# Oncorhynchus mykiss GSONMT00022242001 Apolipoprotein A-II

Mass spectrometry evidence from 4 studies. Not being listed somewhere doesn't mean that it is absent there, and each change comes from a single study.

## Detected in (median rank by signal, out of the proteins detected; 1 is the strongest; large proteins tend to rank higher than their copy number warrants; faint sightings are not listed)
- blood plasma — #36 of 380 (2 studies, 1 to 71)
- posterior intestinal mucosa (Oncorhynchus mykiss with Yersinia ruckeri) — #280 of 1700 (1 study)
- brain — #340 of 1400 (1 study)